Protein content of SEC61B-immunoisolated ER membranes from human HEK293T cells (1 to 424 of 1698)

ER membrane vesicles were affinity-isolated from HEK293T microsomes through a cleavable epitope tag on SEC61B, a subunit of the Sec61 translocon that is concentrated in flat ER sheets. The isolated vesicles were then solubilized in SDS for proteomics.

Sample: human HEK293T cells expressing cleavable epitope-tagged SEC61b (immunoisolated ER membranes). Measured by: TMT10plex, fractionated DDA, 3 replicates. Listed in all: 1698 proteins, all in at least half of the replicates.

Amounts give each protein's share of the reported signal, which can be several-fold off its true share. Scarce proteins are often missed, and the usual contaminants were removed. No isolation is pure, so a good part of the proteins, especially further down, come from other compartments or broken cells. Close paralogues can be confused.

1. PDIA3 [2.2%, usual location: endoplasmic reticulum and melanosome]
2. HSPA5 [1.9%, usual location: endoplasmic reticulum and melanosome]
3. HSP90B1 [1.7%, usual location: endoplasmic reticulum and sarcoplasmic reticulum lumen]
4. P4HB [1.5%, usual location: endoplasmic reticulum and melanosome]
5. PDIA4 [1.4%, usual location: endoplasmic reticulum and melanosome]
6. CANX [1.3%, usual location: endoplasmic reticulum and mitochondrion]
7. RPN1 [1.2%, usual location: endoplasmic reticulum and melanosome]
8. PPIB [1.1%, usual location: virion and endoplasmic reticulum]
9. CALR [1%, usual location: endoplasmic reticulum and cytoplasm]
10. HYOU1 [0.79%, usual location: endoplasmic reticulum]
11. PRKCSH [0.76%, usual location: endoplasmic reticulum]
12. HSPA8 [0.75%, usual location: cytoplasm and melanosome]
13. RCN1 [0.58%, usual location: endoplasmic reticulum]
14. GANAB [0.55%, usual location: endoplasmic reticulum and Golgi]
15. BCAP31 [0.54%, usual location: endoplasmic reticulum]
16. HSPA1A [0.52%, usual location: cytoplasm and nucleus]
17. HSPA2 [0.47%, usual location: cytoplasm and cytoskeleton]
18. KTN1 [0.46%, usual location: endoplasmic reticulum]
19. RPN2 [0.46%, usual location: endoplasmic reticulum]
20. HSPA1L [0.42%]
21. ATP2A2 [0.41%, usual location: endoplasmic reticulum and sarcoplasmic reticulum membrane]
22. TMX1 [0.37%, usual location: endoplasmic reticulum and mitochondrion]
23. PDIA6 [0.37%, usual location: endoplasmic reticulum and cell membrane]
24. LBR [0.35%, usual location: nucleus and endoplasmic reticulum]
25. HSPA6 [0.34%]
26. RAB1A [0.34%, usual location: Golgi and endoplasmic reticulum]
27. NOMO3 [0.33%, usual location: endoplasmic reticulum]
28. RAB1B [0.33%, usual location: cytoplasm and membrane]
29. CYB5R3 [0.33%, usual location: endoplasmic reticulum and mitochondrion]
30. NOMO1 [0.33%, usual location: endoplasmic reticulum]
31. STT3A [0.32%, usual location: endoplasmic reticulum]
32. SEC61A1 [0.31%, usual location: endoplasmic reticulum]
33. SERPINH1 [0.3%, usual location: endoplasmic reticulum]
34. HACD3 [0.3%, usual location: endoplasmic reticulum]
35. LRPAP1 [0.29%, usual location: rough endoplasmic reticulum lumen and endoplasmic reticulum]
36. CKAP4 [0.29%, usual location: endoplasmic reticulum and cell membrane]
37. ERLIN2 [0.28%, usual location: endoplasmic reticulum]
38. SACM1L [0.28%, usual location: endoplasmic reticulum and Golgi]
39. RAB8A [0.28%, usual location: cell membrane and Golgi]
40. RAB8B [0.26%, usual location: cell membrane and cytoplasmic vesicle]
41. EMD [0.26%, usual location: nucleus]
42. ESYT1 [0.24%, usual location: endoplasmic reticulum and cell membrane]
43. LMAN1 [0.24%, usual location: endoplasmic reticulum and Golgi]
44. POR [0.24%, usual location: endoplasmic reticulum]
45. SEC61A2 [0.23%, usual location: endoplasmic reticulum]
46. RARS1 [0.23%, usual location: cytoplasm and cytosol]
47. SPCS2 [0.22%, usual location: endoplasmic reticulum]
48. UGGT1 [0.22%, usual location: endoplasmic reticulum]
49. ZSCAN22 [0.21%, usual location: nucleus]
50. HMOX2 [0.21%, usual location: microsome membrane and endoplasmic reticulum]
51. CCDC47 [0.21%, usual location: endoplasmic reticulum and rough endoplasmic reticulum membrane]
52. NSDHL [0.21%, usual location: endoplasmic reticulum and lipid droplet]
53. FAF2 [0.21%, usual location: cytoplasm and lipid droplet]
54. UFL1 [0.2%, usual location: endoplasmic reticulum and cytoplasm]
55. LRRC59 [0.2%, usual location: microsome membrane and endoplasmic reticulum]
56. MIA3 [0.2%, usual location: endoplasmic reticulum]
57. ATP1A1 [0.2%, usual location: cell membrane and basolateral cell membrane]
58. RAB10 [0.2%, usual location: cytoplasmic vesicle membrane and Golgi]
59. SEC62 [0.19%, usual location: endoplasmic reticulum]
60. SRPRA [0.19%, usual location: endoplasmic reticulum]
61. MYDGF [0.19%, usual location: secreted and endoplasmic reticulum]
62. SGPL1 [0.18%, usual location: endoplasmic reticulum]
63. VAPA [0.18%, usual location: endoplasmic reticulum and cell membrane]
64. EMC1 [0.18%, usual location: endoplasmic reticulum]
65. SEC63 [0.17%, usual location: endoplasmic reticulum]
66. LAMC1 [0.17%, usual location: secreted and extracellular space]
67. HM13 [0.17%, usual location: endoplasmic reticulum and membrane]
68. EMC10 [0.17%, usual location: endoplasmic reticulum and secreted]
69. DNAJC3 [0.16%, usual location: endoplasmic reticulum]
70. SPTLC1 [0.16%, usual location: endoplasmic reticulum]
71. TMEM109 [0.16%, usual location: nucleus and endoplasmic reticulum]
72. RAB6A [0.15%, usual location: Golgi and cytoplasmic vesicle]
73. SEC22B [0.15%, usual location: endoplasmic reticulum and Golgi]
74. SRPRB [0.15%, usual location: endoplasmic reticulum]
75. RTN3 [0.15%, usual location: endoplasmic reticulum and Golgi]
76. PRDX4 [0.15%, usual location: cytoplasm and endoplasmic reticulum]
77. DPM1 [0.15%, usual location: endoplasmic reticulum]
78. ERLIN1 [0.15%, usual location: endoplasmic reticulum]
79. DNAJB11 [0.15%, usual location: endoplasmic reticulum]
80. SRRT [0.14%, usual location: nucleus and nucleoplasm]
81. VCP [0.14%, usual location: cytoplasm and cytosol]
82. DDOST [0.14%, usual location: endoplasmic reticulum]
83. MTDH [0.14%, usual location: endoplasmic reticulum and nucleus]
84. DNAJB12 [0.14%, usual location: endoplasmic reticulum and nucleus]
85. VAPB [0.14%, usual location: endoplasmic reticulum]
86. CYP51A1 [0.14%, usual location: endoplasmic reticulum and microsome membrane]
87. TMEM43 [0.14%, usual location: endoplasmic reticulum and nucleus]
88. TMTC3 [0.13%, usual location: membrane and endoplasmic reticulum]
89. P4HA1 [0.13%, usual location: endoplasmic reticulum]
90. SIGMAR1 [0.13%, usual location: nucleus and cytoplasmic vesicle]
91. HNRNPUL2 [0.13%, usual location: nucleus]
92. RAB7A [0.13%, usual location: cytoplasmic vesicle and phagosome membrane]
93. TMX2 [0.13%, usual location: endoplasmic reticulum and mitochondrion]
94. RAB35 [0.13%, usual location: cell membrane and membrane]
95. PGRMC1 [0.13%, usual location: microsome membrane and smooth endoplasmic reticulum membrane]
96. PEX3 [0.13%, usual location: peroxisome]
97. RAB11B [0.12%, usual location: recycling endosome membrane and cytoplasmic vesicle]
98. RAB11A [0.12%, usual location: cell membrane and endosome membrane]
99. RAN [0.12%, usual location: nucleus and cytoplasm]
100. TXNDC5 [0.12%, usual location: endoplasmic reticulum]
101. RCN2 [0.12%, usual location: endoplasmic reticulum]
102. STT3B [0.12%, usual location: endoplasmic reticulum]
103. IGF2R [0.12%, usual location: Golgi and endosome membrane]
104. DAD1 [0.12%, usual location: endoplasmic reticulum]
105. NCLN [0.11%, usual location: endoplasmic reticulum]
106. TOR1AIP2 [0.11%, usual location: endoplasmic reticulum and nucleus]
107. MYO18A [0.11%, usual location: Golgi and cytoplasm]
108. ITPR2 [0.11%, usual location: endoplasmic reticulum and cytoplasmic vesicle]
109. ITGB1 [0.11%, usual location: cell membrane and cell projection]
110. COLGALT1 [0.11%, usual location: endoplasmic reticulum]
111. SLMAP [0.11%, usual location: cell membrane and sarcolemma]
112. HSD17B12 [0.11%, usual location: endoplasmic reticulum]
113. RTN1 [0.11%, usual location: endoplasmic reticulum and Golgi]
114. APMAP [0.11%, usual location: membrane]
115. FKBP7 [0.11%, usual location: endoplasmic reticulum]
116. NUCB2 [0.11%, usual location: Golgi and membrane]
117. CALU [0.1%, usual location: endoplasmic reticulum and Golgi]
118. SEC61beta_bait [0.1%]
119. ERP44 [0.1%, usual location: endoplasmic reticulum]
120. RUSF1 [0.1%, usual location: membrane]
121. HCCS [0.1%, usual location: mitochondrion and membrane]
122. SCD [0.1%, usual location: endoplasmic reticulum]
123. OSBPL8 [0.1%, usual location: endoplasmic reticulum and nucleus]
124. PCYOX1 [0.1%, usual location: lysosome]
125. STX18 [0.1%, usual location: endoplasmic reticulum and Golgi]
126. RAB14 [0.099%, usual location: recycling endosome and early endosome membrane]
127. CLPTM1 [0.098%, usual location: membrane]
128. PLOD1 [0.098%, usual location: rough endoplasmic reticulum membrane]
129. ERO1A [0.094%, usual location: endoplasmic reticulum and Golgi]
130. AGO2 [0.093%, usual location: cytoplasm and p-body]
131. HSD17B4 [0.093%, usual location: peroxisome]
132. NUP210 [0.092%, usual location: nucleus and nuclear pore complex]
133. AGO1 [0.092%, usual location: cytoplasm and p-body]
134. RDH11 [0.092%, usual location: endoplasmic reticulum]
135. ZMPSTE24 [0.091%, usual location: endoplasmic reticulum and nucleus]
136. MLEC [0.091%, usual location: endoplasmic reticulum]
137. CCT4 [0.09%, usual location: cytoplasm and melanosome]
138. ASPH [0.089%, usual location: endoplasmic reticulum and sarcoplasmic reticulum membrane]
139. LPCAT1 [0.088%, usual location: endoplasmic reticulum and Golgi]
140. CYB5B [0.088%, usual location: mitochondrion]
141. MDN1 [0.087%, usual location: nucleus and nucleolus]
142. CLCC1 [0.086%, usual location: endoplasmic reticulum]
143. AGPS [0.085%, usual location: peroxisome]
144. P3H1 [0.082%, usual location: endoplasmic reticulum and secreted]
145. CDK5RAP3 [0.081%, usual location: endoplasmic reticulum and cytoplasm]
146. CHP1 [0.08%, usual location: nucleus and cytoplasm]
147. ERP29 [0.08%, usual location: endoplasmic reticulum and melanosome]
148. PRXL2A [0.078%, usual location: cytoplasm and secreted]
149. SEC11A [0.078%, usual location: endoplasmic reticulum]
150. RER1 [0.078%, usual location: Golgi]
151. SPTLC2 [0.077%, usual location: endoplasmic reticulum]
152. ATP6V1F [0.076%, usual location: cytoplasmic vesicle and secretory vesicle]
153. GOLGA4 [0.076%, usual location: cytoplasm and Golgi]
154. CYP2S1 [0.075%, usual location: endoplasmic reticulum and microsome membrane]
155. SCP2 [0.075%, usual location: peroxisome and cytoplasm]
156. ATF6 [0.075%, usual location: endoplasmic reticulum and Golgi]
157. RAB18 [0.075%, usual location: endoplasmic reticulum and Golgi]
158. CLPTM1L [0.075%, usual location: endoplasmic reticulum]
159. LCLAT1 [0.074%, usual location: endoplasmic reticulum]
160. TMED5 [0.073%, usual location: endoplasmic reticulum and Golgi]
161. ATL2 [0.072%, usual location: endoplasmic reticulum]
162. LAMB1 [0.072%, usual location: secreted and extracellular space]
163. NUCB1 [0.072%, usual location: Golgi and cytoplasm]
164. PTPN1 [0.071%, usual location: endoplasmic reticulum]
165. RAB2A [0.07%, usual location: endoplasmic reticulum and melanosome]
166. EMC8 [0.07%, usual location: endoplasmic reticulum]
167. DHCR24 [0.07%, usual location: endoplasmic reticulum and Golgi]
168. AUP1 [0.069%, usual location: endoplasmic reticulum and lipid droplet]
169. DSP [0.069%, usual location: cell junction and desmosome]
170. ATP1A3 [0.069%, usual location: cell membrane]
171. TMPO [0.068%, usual location: nucleus and chromosome]
172. MIA2 [0.068%, usual location: endoplasmic reticulum]
173. FKBP10 [0.068%, usual location: endoplasmic reticulum]
174. CHID1 [0.067%, usual location: secreted and lysosome]
175. TMX3 [0.066%, usual location: endoplasmic reticulum]
176. SLC27A4 [0.065%, usual location: endoplasmic reticulum]
177. NENF [0.064%, usual location: secreted and extracellular space]
178. RABL3 [0.064%]
179. NPTN [0.064%, usual location: cell membrane and postsynaptic density]
180. TOR1AIP1 [0.064%, usual location: nucleus]
181. ITSN2 [0.064%, usual location: cytoplasm]
182. NBAS [0.064%, usual location: cytoplasm and endoplasmic reticulum]
183. IKBIP [0.064%, usual location: endoplasmic reticulum]
184. DHCR7 [0.063%, usual location: endoplasmic reticulum]
185. PGRMC2 [0.063%, usual location: membrane and nucleus]
186. RFT1 [0.063%, usual location: endoplasmic reticulum]
187. ANKLE2 [0.063%, usual location: endoplasmic reticulum]
188. CERS6 [0.062%, usual location: endoplasmic reticulum]
189. STIM1 [0.062%, usual location: cell membrane and endoplasmic reticulum]
190. CDK1 [0.061%, usual location: nucleus and cytoplasm]
191. PNPLA6 [0.061%, usual location: endoplasmic reticulum]
192. TMED10 [0.061%, usual location: endoplasmic reticulum and Golgi]
193. SCFD1 [0.06%, usual location: cytoplasm and endoplasmic reticulum]
194. TMED9 [0.059%, usual location: endoplasmic reticulum and Golgi]
195. SYNE2 [0.058%, usual location: nucleus and sarcoplasmic reticulum membrane]
196. ATL3 [0.057%, usual location: endoplasmic reticulum]
197. MAGT1 [0.057%, usual location: cell membrane and endoplasmic reticulum]
198. FKBP9 [0.057%, usual location: endoplasmic reticulum]
199. CPT1A [0.057%, usual location: mitochondrion]
200. PLOD3 [0.056%, usual location: rough endoplasmic reticulum and endoplasmic reticulum]
201. EPHX1 [0.056%, usual location: microsome membrane and endoplasmic reticulum]
202. ACSL3 [0.056%, usual location: mitochondrion and peroxisome]
203. LNPK [0.056%, usual location: endoplasmic reticulum]
204. RAB6B [0.055%, usual location: Golgi and endoplasmic reticulum]
205. TMEM33 [0.055%, usual location: endoplasmic reticulum and melanosome]
206. DDX10 [0.055%, usual location: cytoplasm and nucleus]
207. PDZD8 [0.055%, usual location: endoplasmic reticulum]
208. BSG [0.054%, usual location: melanosome and cell membrane]
209. TECR [0.054%, usual location: endoplasmic reticulum]
210. P4HA2 [0.054%, usual location: endoplasmic reticulum]
211. MESD [0.053%, usual location: endoplasmic reticulum]
212. HERC2 [0.053%, usual location: cytoplasm and cytoskeleton]
213. GBF1 [0.053%, usual location: Golgi and endoplasmic reticulum]
214. BNIP1 [0.053%, usual location: endoplasmic reticulum and mitochondrion]
215. ILVBL [0.053%, usual location: endoplasmic reticulum]
216. SSR3 [0.053%, usual location: endoplasmic reticulum]
217. EMC7 [0.052%, usual location: endoplasmic reticulum]
218. SC5D [0.052%, usual location: endoplasmic reticulum]
219. FKBP2 [0.051%, usual location: endoplasmic reticulum]
220. UBXN4 [0.051%, usual location: endoplasmic reticulum and nucleus]
221. COMT [0.051%, usual location: cytoplasm and cell membrane]
222. BCAP29 [0.051%, usual location: endoplasmic reticulum]
223. RAB13 [0.051%, usual location: cell membrane and cytoplasmic vesicle membrane]
224. RTN4 [0.051%, usual location: endoplasmic reticulum and cell membrane]
225. VMA21 [0.051%, usual location: endoplasmic reticulum and cytoplasmic vesicle]
226. DHRS7 [0.05%, usual location: endoplasmic reticulum]
227. EMC2 [0.05%, usual location: endoplasmic reticulum]
228. TRAM1 [0.049%, usual location: endoplasmic reticulum]
229. NEMP1 [0.049%, usual location: nucleus]
230. ABCD3 [0.048%, usual location: peroxisome]
231. RAB5A [0.048%, usual location: cell membrane and early endosome membrane]
232. RAB15 [0.048%, usual location: cell membrane]
233. ARF5 [0.047%, usual location: Golgi and cytoplasm]
234. ESYT2 [0.047%, usual location: cell membrane and endoplasmic reticulum]
235. HACD2 [0.047%, usual location: endoplasmic reticulum]
236. MOGS [0.047%, usual location: endoplasmic reticulum]
237. PIGK [0.046%, usual location: endoplasmic reticulum]
238. NDC1 [0.046%, usual location: nucleus and nuclear pore complex]
239. GET1 [0.046%, usual location: endoplasmic reticulum]
240. FKBP14 [0.046%, usual location: endoplasmic reticulum]
241. HSD17B11 [0.046%, usual location: endoplasmic reticulum and lipid droplet]
242. ACAD11 [0.045%, usual location: peroxisome and mitochondrion]
243. RETSAT [0.045%, usual location: endoplasmic reticulum]
244. SLC33A1 [0.045%, usual location: endoplasmic reticulum]
245. TEX264 [0.045%, usual location: endoplasmic reticulum and cytoplasmic vesicle]
246. POGLUT3 [0.044%, usual location: endoplasmic reticulum]
247. SSR4 [0.044%, usual location: endoplasmic reticulum]
248. SURF4 [0.044%, usual location: endoplasmic reticulum and Golgi]
249. SEL1L [0.043%, usual location: endoplasmic reticulum]
250. YIPF5 [0.043%, usual location: endoplasmic reticulum and Golgi]
251. GLG1 [0.043%, usual location: Golgi and cytoplasm]
252. NFXL1 [0.042%, usual location: membrane]
253. SSR1 [0.042%, usual location: endoplasmic reticulum]
254. ATP1B3 [0.042%, usual location: apical cell membrane and basolateral cell membrane]
255. MRPL9 [0.042%, usual location: mitochondrion]
256. TMEM245 [0.042%, usual location: membrane]
257. WNK3 [0.041%, usual location: cytoplasm]
258. TMED7 [0.041%, usual location: endoplasmic reticulum and Golgi]
259. HSDL2 [0.041%, usual location: peroxisome and mitochondrion]
260. DNAJC1 [0.041%, usual location: endoplasmic reticulum and nucleus]
261. FKBP8 [0.04%, usual location: mitochondrion]
262. GPAT4 [0.04%, usual location: endoplasmic reticulum]
263. RAP1B [0.04%, usual location: cell membrane and cytoplasm]
264. STX5 [0.04%, usual location: endoplasmic reticulum and Golgi]
265. THEM6 [0.04%, usual location: secreted]
266. GYG1 [0.04%, usual location: cytoplasm and nucleus]
267. POFUT2 [0.04%, usual location: endoplasmic reticulum and Golgi]
268. RAP1A [0.04%, usual location: cell membrane and cytoplasm]
269. CYB5A [0.039%, usual location: endoplasmic reticulum and microsome membrane]
270. TMEM214 [0.039%, usual location: endoplasmic reticulum]
271. LRRFIP2 [0.039%]
272. RAB5C [0.039%, usual location: cell membrane and early endosome membrane]
273. GPAT3 [0.039%, usual location: endoplasmic reticulum]
274. DNAJC10 [0.038%, usual location: endoplasmic reticulum]
275. RAB2B [0.038%, usual location: cell membrane and endoplasmic reticulum]
276. CTSD [0.038%, usual location: lysosome and melanosome]
277. GPX8 [0.038%, usual location: membrane]
278. SLC37A4 [0.038%, usual location: endoplasmic reticulum]
279. FNDC3A [0.038%, usual location: Golgi]
280. SOAT1 [0.038%, usual location: endoplasmic reticulum]
281. GPR180 [0.038%, usual location: membrane]
282. BAG2 [0.037%]
283. SRRM2 [0.037%, usual location: nucleus]
284. DOCK7 [0.037%, usual location: cell projection and axon]
285. PPIC [0.037%, usual location: cytoplasm]
286. ZFC3H1 [0.037%, usual location: nucleus]
287. ATP6V0A1 [0.037%, usual location: cytoplasmic vesicle and clathrin-coated vesicle membrane]
288. ATP13A1 [0.037%, usual location: endoplasmic reticulum]
289. LSS [0.036%, usual location: endoplasmic reticulum]
290. ATP6V1H [0.036%, usual location: cytoplasmic vesicle and clathrin-coated vesicle membrane]
291. ITPRID2 [0.036%, usual location: cytoplasm]
292. ATP6V0D1 [0.036%, usual location: membrane and lysosome]
293. ATP6AP1 [0.036%, usual location: endoplasmic reticulum and cytoplasmic vesicle]
294. MANF [0.036%, usual location: secreted and endoplasmic reticulum]
295. ALDH3A2 [0.035%, usual location: microsome membrane and endoplasmic reticulum]
296. TASOR [0.035%, usual location: nucleus and chromosome]
297. CISD2 [0.035%, usual location: endoplasmic reticulum and mitochondrion]
298. ODR4 [0.035%, usual location: membrane]
299. ERO1B [0.034%, usual location: endoplasmic reticulum]
300. RAB5B [0.034%, usual location: cell membrane and early endosome membrane]
301. CNP [0.034%, usual location: membrane and melanosome]
302. BPNT2 [0.034%, usual location: Golgi]
303. GOLGA5 [0.034%, usual location: Golgi]
304. ERGIC1 [0.033%, usual location: endoplasmic reticulum and Golgi]
305. JPH1 [0.033%, usual location: cell membrane and endoplasmic reticulum]
306. VMA12 [0.033%, usual location: cytoplasmic vesicle and copi-coated vesicle membrane]
307. HLA-C [0.033%, usual location: cell membrane and endoplasmic reticulum]
308. UBN2 [0.033%]
309. TBL2 [0.033%]
310. CERS2 [0.033%, usual location: endoplasmic reticulum]
311. ALG8 [0.032%, usual location: endoplasmic reticulum]
312. SLC39A7 [0.032%, usual location: endoplasmic reticulum and Golgi]
313. EDEM3 [0.032%, usual location: endoplasmic reticulum]
314. ARMC1 [0.032%, usual location: cytoplasm and mitochondrion]
315. HERC1 [0.032%, usual location: membrane and cytoplasm]
316. AMFR [0.031%, usual location: endoplasmic reticulum]
317. TMCO1 [0.031%, usual location: endoplasmic reticulum and Golgi]
318. RAB3D [0.031%, usual location: cell membrane]
319. ELMOD2 [0.031%]
320. CDKAL1 [0.031%, usual location: endoplasmic reticulum]
321. HLA-B [0.031%, usual location: cell membrane and endoplasmic reticulum]
322. HLA-DRB1 [0.031%, usual location: cell membrane and endoplasmic reticulum]
323. TMEM131L [0.03%, usual location: cell membrane and cytoplasm]
324. PLOD2 [0.03%, usual location: rough endoplasmic reticulum membrane]
325. TMT1B [0.03%, usual location: endoplasmic reticulum and lipid droplet]
326. FUCA2 [0.03%, usual location: secreted]
327. RFC5 [0.03%, usual location: nucleus]
328. CRTAP [0.03%, usual location: secreted and extracellular space]
329. RACK1 [0.029%, usual location: cell membrane and cytoplasm]
330. LAMB2 [0.029%, usual location: secreted and extracellular space]
331. ECI2 [0.029%, usual location: mitochondrion and peroxisome]
332. ACBD5 [0.029%, usual location: peroxisome]
333. PIGT [0.029%, usual location: endoplasmic reticulum]
334. ETFA [0.029%, usual location: mitochondrion]
335. SEC23IP [0.029%, usual location: cytoplasmic vesicle and copii-coated vesicle membrane]
336. BIRC6 [0.029%, usual location: Golgi and endosome]
337. GGCX [0.029%, usual location: endoplasmic reticulum]
338. RALA [0.029%, usual location: cell membrane and cleavage furrow]
339. PELP1 [0.028%, usual location: nucleus and nucleolus]
340. ALG1 [0.028%, usual location: endoplasmic reticulum]
341. TMEM205 [0.028%, usual location: membrane]
342. CSTF2 [0.028%, usual location: nucleus]
343. VRK2 [0.028%, usual location: cytoplasm and endoplasmic reticulum]
344. DIS3 [0.028%, usual location: cytoplasm and nucleus]
345. SCAF8 [0.028%, usual location: nucleus]
346. POGLUT2 [0.028%, usual location: endoplasmic reticulum]
347. UBE2G2 [0.028%, usual location: endoplasmic reticulum and lipid droplet]
348. SLC6A15 [0.027%, usual location: membrane]
349. QPCTL [0.027%, usual location: Golgi]
350. MAD2L1 [0.027%, usual location: nucleus and chromosome]
351. ATRN [0.027%, usual location: cell membrane and secreted]
352. ECE1 [0.027%, usual location: cell membrane]
353. TXNDC12 [0.027%, usual location: endoplasmic reticulum]
354. SDF2L1 [0.027%, usual location: endoplasmic reticulum]
355. LMAN2 [0.027%, usual location: endoplasmic reticulum and Golgi]
356. ARHGEF18 [0.027%, usual location: cytoplasm and cytoskeleton]
357. ATP6AP2 [0.026%, usual location: endoplasmic reticulum and lysosome]
358. PBXIP1 [0.026%, usual location: cytoplasm and cytoskeleton]
359. TUT7 [0.026%, usual location: cytoplasm]
360. FDFT1 [0.026%, usual location: endoplasmic reticulum]
361. MTIF2 [0.026%, usual location: mitochondrion]
362. CSTF2T [0.026%, usual location: nucleus]
363. ERN1 [0.026%, usual location: endoplasmic reticulum]
364. ERGIC3 [0.026%, usual location: endoplasmic reticulum and Golgi]
365. ATP2C1 [0.026%, usual location: Golgi]
366. FKRP [0.025%, usual location: Golgi and secreted]
367. CAT [0.025%, usual location: peroxisome]
368. WLS [0.025%, usual location: Golgi and cytoplasmic vesicle membrane]
369. CC2D1A [0.025%, usual location: cytoplasm and nucleus]
370. SLC3A2 [0.025%, usual location: apical cell membrane and cell membrane]
371. NUP98 [0.025%, usual location: nucleus and nuclear pore complex]
372. LRP1 [0.025%, usual location: cell membrane and membrane]
373. TMED2 [0.025%, usual location: cytoplasmic vesicle membrane and cytoplasmic vesicle]
374. TM9SF2 [0.024%, usual location: endosome membrane and Golgi]
375. GOLGA3 [0.024%, usual location: cytoplasm and Golgi]
376. TMED1 [0.024%, usual location: cell membrane and endoplasmic reticulum]
377. RAB6D [0.024%]
378. LEMD2 [0.024%, usual location: nucleus and cytoplasm]
379. ZCCHC3 [0.024%, usual location: cytoplasm]
380. CCPG1 [0.024%, usual location: cytoplasmic granule membrane]
381. ADAM17 [0.024%, usual location: cell membrane]
382. PTPN2 [0.024%, usual location: endoplasmic reticulum and nucleus]
383. WFS1 [0.024%, usual location: endoplasmic reticulum and cytoplasmic vesicle]
384. B3GLCT [0.023%, usual location: endoplasmic reticulum]
385. STRN [0.023%, usual location: cytoplasm and membrane]
386. DDRGK1 [0.023%, usual location: endoplasmic reticulum]
387. SULF2 [0.023%, usual location: endoplasmic reticulum and Golgi]
388. PIGS [0.023%, usual location: endoplasmic reticulum]
389. GPAA1 [0.023%, usual location: endoplasmic reticulum]
390. CEP78 [0.023%, usual location: cytoplasm and cytoskeleton]
391. GALNT2 [0.023%, usual location: Golgi and secreted]
392. GHDC [0.023%, usual location: endoplasmic reticulum and nucleus]
393. PDE3B [0.023%, usual location: membrane]
394. NEURL4 [0.023%, usual location: cytoplasm and cytoskeleton]
395. TMED4 [0.023%, usual location: endoplasmic reticulum]
396. COL6A1 [0.022%, usual location: secreted and extracellular space]
397. RAB4A [0.022%, usual location: membrane and cytoplasm]
398. CNPY3 [0.022%, usual location: endoplasmic reticulum]
399. GLA [0.022%, usual location: lysosome]
400. APLP2 [0.022%, usual location: cell membrane and nucleus]
401. DNAJC16 [0.022%, usual location: endoplasmic reticulum]
402. KRT18 [0.022%, usual location: nucleus and cytoplasm]
403. TMEM259 [0.022%, usual location: endoplasmic reticulum]
404. DNAJB14 [0.022%, usual location: endoplasmic reticulum and nucleus]
405. CEP135 [0.022%, usual location: cytoplasm and cytoskeleton]
406. HMGCL [0.022%, usual location: mitochondrion and peroxisome]
407. SLC66A2 [0.021%, usual location: membrane]
408. RAB3C [0.021%, usual location: cell membrane]
409. UBE4A [0.021%, usual location: cytoplasm]
410. VKORC1 [0.021%, usual location: endoplasmic reticulum]
411. MINPP1 [0.021%, usual location: endoplasmic reticulum and secreted]
412. ARF4 [0.021%, usual location: Golgi and membrane]
413. BANF1 [0.021%, usual location: nucleus and chromosome]
414. CCDC134 [0.021%, usual location: endoplasmic reticulum and secreted]
415. VPS35 [0.021%, usual location: cytoplasm and membrane]
416. ZW10 [0.021%, usual location: cytoplasm and endoplasmic reticulum]
417. RAB3A [0.021%, usual location: cytoplasm and cytosol]
418. ARL6IP5 [0.021%, usual location: endoplasmic reticulum and cell membrane]
419. ZMAT2 [0.021%, usual location: nucleus]
420. DCAKD [0.021%]
421. GRAMD1C [0.02%, usual location: endoplasmic reticulum and cell membrane]
422. ERLEC1 [0.02%, usual location: endoplasmic reticulum]
423. SMPD4 [0.02%, usual location: endoplasmic reticulum and Golgi]
424. RGPD5 [0.02%, usual location: cytoplasm]

ER lumenal chaperones and folding enzymes lead, followed by translocation and glycosylation machinery typical of rough ER sheets: oligosaccharyltransferase subunits RPN1, RPN2 and STT3A, SEC61A1 and SEC61A2, signal peptidase SPCS2, and the sheet-associated kinectin and CKAP4. Some non-ER proteins such as mitochondrial PPIF and keratin 8 are also present.